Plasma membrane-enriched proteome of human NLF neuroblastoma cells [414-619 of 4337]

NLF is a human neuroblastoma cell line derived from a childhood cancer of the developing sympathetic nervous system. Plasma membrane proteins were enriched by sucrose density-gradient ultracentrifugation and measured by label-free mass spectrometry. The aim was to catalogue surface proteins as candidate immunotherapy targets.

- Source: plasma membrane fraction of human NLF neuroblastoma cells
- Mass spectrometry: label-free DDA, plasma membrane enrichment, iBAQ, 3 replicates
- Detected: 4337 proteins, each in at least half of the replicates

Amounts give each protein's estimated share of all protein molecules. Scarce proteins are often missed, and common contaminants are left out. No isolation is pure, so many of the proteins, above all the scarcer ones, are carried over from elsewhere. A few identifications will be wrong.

| Symbol | Share (%) | Detected in |
| --- | --- | --- |
| NME1 | 0.05 | 3/3 |
| SFPQ | 0.05 | 3/3 |
| PALM | 0.05 | 3/3 |
| GPC6 | 0.049 | 3/3 |
| PTGFRN | 0.049 | 3/3 |
| TMEM165 | 0.049 | 3/3 |
| CNIH1 | 0.049 | 3/3 |
| ATP5ME | 0.049 | 3/3 |
| PAICS | 0.049 | 3/3 |
| RPS17 | 0.049 | 3/3 |
| FADS2 | 0.048 | 3/3 |
| TXNDC12 | 0.048 | 3/3 |
| ERH | 0.048 | 3/3 |
| ATP1B1 | 0.048 | 3/3 |
| ACTR2 | 0.048 | 3/3 |
| ATP6V1F | 0.048 | 3/3 |
| NONO | 0.048 | 3/3 |
| TUBB8 | 0.048 | 3/3 |
| PANX1 | 0.048 | 3/3 |
| EIF4A1 | 0.048 | 3/3 |
| PGRMC1 | 0.048 | 3/3 |
| LYN | 0.048 | 3/3 |
| PRDX6 | 0.048 | 3/3 |
| RDX | 0.047 | 3/3 |
| SERBP1 | 0.047 | 3/3 |
| TSPAN3 | 0.047 | 3/3 |
| H2AC18/H2AC20 | 0.047 | 3/3 |
| HYOU1 | 0.047 | 3/3 |
| HNRNPR | 0.046 | 3/3 |
| PCBP2 | 0.046 | 3/3 |
| NDUFA12 | 0.046 | 3/3 |
| AP2A1 | 0.046 | 3/3 |
| PALS2 | 0.046 | 3/3 |
| CCT4 | 0.046 | 3/3 |
| PIGU | 0.046 | 3/3 |
| SUMO2 | 0.045 | 3/3 |
| RPS15 | 0.045 | 3/3 |
| TMEM192 | 0.045 | 3/3 |
| CCT6A | 0.045 | 3/3 |
| RDH11 | 0.045 | 3/3 |
| CLIC4 | 0.045 | 3/3 |
| KPNB1 | 0.045 | 3/3 |
| ARL6IP1 | 0.045 | 3/3 |
| BAG2 | 0.045 | 3/3 |
| MTDH | 0.045 | 3/3 |
| VAMP5 | 0.045 | 3/3 |
| ILF2 | 0.045 | 3/3 |
| SFT2D3 | 0.045 | 3/3 |
| HINT1 | 0.045 | 3/3 |
| CCT8 | 0.045 | 3/3 |
| ATP5PB | 0.044 | 3/3 |
| TFRC | 0.044 | 3/3 |
| FKBP2 | 0.044 | 3/3 |
| SLC1A4 | 0.044 | 3/3 |
| JAGN1 | 0.044 | 3/3 |
| MYH9 | 0.044 | 3/3 |
| ABCC1 | 0.044 | 3/3 |
| ISOC1 | 0.043 | 3/3 |
| NDUFA13 | 0.043 | 3/3 |
| RPL38 | 0.043 | 3/3 |
| COX6B1 | 0.043 | 3/3 |
| STIP1 | 0.043 | 3/3 |
| GDAP1 | 0.043 | 3/3 |
| PPP2R1A | 0.043 | 3/3 |
| NDUFB10 | 0.042 | 3/3 |
| YWHAH | 0.042 | 3/3 |
| NDUFS1 | 0.042 | 3/3 |
| YKT6 | 0.042 | 3/3 |
| HMOX2 | 0.042 | 3/3 |
| SLC25A5 | 0.042 | 3/3 |
| CTSB | 0.042 | 3/3 |
| PSMA5 | 0.042 | 3/3 |
| ITGA2 | 0.041 | 3/3 |
| HS2ST1 | 0.041 | 3/3 |
| ITGB5 | 0.041 | 3/3 |
| RAB1B | 0.041 | 3/3 |
| RPL36 | 0.041 | 2/3 |
| VDAC3 | 0.041 | 3/3 |
| TIMM50 | 0.041 | 3/3 |
| PTK7 | 0.041 | 3/3 |
| SDHA | 0.041 | 3/3 |
| TAGLN2 | 0.041 | 3/3 |
| PGAM5 | 0.04 | 3/3 |
| CHCHD2/CHCHD2P9 | 0.04 | 3/3 |
| CD63 | 0.04 | 3/3 |
| IFITM3 | 0.04 | 3/3 |
| AHCY | 0.04 | 3/3 |
| SPNS1 | 0.04 | 3/3 |
| MYADM | 0.04 | 3/3 |
| RAB13 | 0.04 | 3/3 |
| CD47 | 0.039 | 3/3 |
| TMEM167A | 0.039 | 3/3 |
| RPS3A | 0.039 | 3/3 |
| ATIC | 0.039 | 3/3 |
| MLEC | 0.039 | 3/3 |
| RAB6D | 0.039 | 3/3 |
| VMP1 | 0.039 | 3/3 |
| UNC5C | 0.039 | 3/3 |
| ARPC4 | 0.038 | 3/3 |
| ATP5PD | 0.038 | 3/3 |
| DYNLL1 | 0.038 | 3/3 |
| XRCC6 | 0.038 | 3/3 |
| PEBP1 | 0.038 | 3/3 |
| SLC25A3 | 0.038 | 3/3 |
| ZMPSTE24 | 0.038 | 3/3 |
| DNAJB11 | 0.038 | 3/3 |
| SLC35F6 | 0.038 | 3/3 |
| RPS23 | 0.038 | 3/3 |
| PODXL2 | 0.038 | 3/3 |
| STX7 | 0.038 | 3/3 |
| CNTN1 | 0.037 | 3/3 |
| STXBP1 | 0.037 | 3/3 |
| MT-CO3 | 0.037 | 3/3 |
| PIP4P1 | 0.037 | 3/3 |
| YBX1 | 0.037 | 3/3 |
| TP53I11 | 0.037 | 3/3 |
| NDUFA9 | 0.037 | 3/3 |
| IGF1R | 0.037 | 3/3 |
| RPL34 | 0.037 | 3/3 |
| RPS19 | 0.037 | 3/3 |
| UQCRC1 | 0.037 | 3/3 |
| CKB | 0.037 | 3/3 |
| NRAS | 0.036 | 3/3 |
| RRAS | 0.036 | 3/3 |
| ANO6 | 0.036 | 3/3 |
| PTPN1 | 0.036 | 3/3 |
| MDK | 0.036 | 3/3 |
| DCAKD | 0.036 | 3/3 |
| GNG10 | 0.036 | 3/3 |
| EMC2 | 0.036 | 3/3 |
| PLXNB2 | 0.036 | 3/3 |
| CAPZA2 | 0.036 | 3/3 |
| SLC35B2 | 0.036 | 3/3 |
| RUVBL1 | 0.036 | 3/3 |
| KTN1 | 0.035 | 3/3 |
| KDELR2 | 0.035 | 3/3 |
| RAB21 | 0.035 | 3/3 |
| SCRIB | 0.035 | 3/3 |
| ILF3 | 0.035 | 3/3 |
| NDUFV1 | 0.035 | 3/3 |
| LRRC57 | 0.035 | 3/3 |
| ARF1/ARF3 | 0.035 | 3/3 |
| SYPL1 | 0.035 | 3/3 |
| PRCP | 0.035 | 3/3 |
| HNRNPD | 0.035 | 3/3 |
| PSMA7 | 0.034 | 3/3 |
| NUCB2 | 0.034 | 3/3 |
| TKT | 0.034 | 3/3 |
| SDF4 | 0.034 | 3/3 |
| RPS24 | 0.034 | 3/3 |
| HIGD2A | 0.034 | 3/3 |
| STARD3NL | 0.034 | 3/3 |
| CCDC47 | 0.034 | 3/3 |
| HNRNPH1 | 0.034 | 3/3 |
| SYNGR2 | 0.033 | 3/3 |
| MTCH2 | 0.033 | 3/3 |
| BPNT2 | 0.033 | 3/3 |
| PCBP1 | 0.033 | 3/3 |
| SLC39A1 | 0.033 | 3/3 |
| TIMM13 | 0.033 | 3/3 |
| SLC39A14 | 0.033 | 3/3 |
| CHCHD3 | 0.033 | 3/3 |
| GLG1 | 0.033 | 3/3 |
| RHBDD2 | 0.033 | 3/3 |
| OCC1 | 0.032 | 3/3 |
| RP2 | 0.032 | 3/3 |
| CASK | 0.032 | 3/3 |
| PARK7 | 0.032 | 3/3 |
| ABCB6 | 0.032 | 3/3 |
| MPZL1 | 0.032 | 3/3 |
| SH3BGRL3 | 0.032 | 3/3 |
| FARSA | 0.032 | 3/3 |
| ZFPL1 | 0.032 | 3/3 |
| AP2M1 | 0.032 | 3/3 |
| PSMA4 | 0.032 | 3/3 |
| CCT7 | 0.032 | 3/3 |
| MAP1LC3B/MAP1LC3B2 | 0.032 | 3/3 |
| TPD52L2 | 0.031 | 3/3 |
| PI4K2A | 0.031 | 3/3 |
| STXBP3 | 0.031 | 3/3 |
| VAT1 | 0.031 | 3/3 |
| RPS15A | 0.031 | 3/3 |
| LSAMP | 0.031 | 3/3 |
| NDUFS2 | 0.031 | 3/3 |
| TMEM222 | 0.031 | 3/3 |
| CACYBP | 0.031 | 3/3 |
| PRDX4 | 0.031 | 3/3 |
| LRRC8A | 0.031 | 3/3 |
| MTX2 | 0.031 | 3/3 |
| RPS12 | 0.031 | 3/3 |
| FKBP8 | 0.031 | 3/3 |
| SACM1L | 0.031 | 3/3 |
| TOMM40 | 0.031 | 3/3 |
| LYPLA2 | 0.03 | 3/3 |
| SND1 | 0.03 | 3/3 |
| VTI1B | 0.03 | 3/3 |
| FKBP10 | 0.03 | 3/3 |
| ROMO1 | 0.03 | 3/3 |
| PGD | 0.03 | 3/3 |
| FKBP1A | 0.03 | 2/3 |
| MIF | 0.03 | 3/3 |
| DPYSL5 | 0.03 | 3/3 |
| TSPAN6 | 0.029 | 3/3 |
| HM13 | 0.029 | 3/3 |
| BST2 | 0.029 | 3/3 |
| STX4 | 0.029 | 3/3 |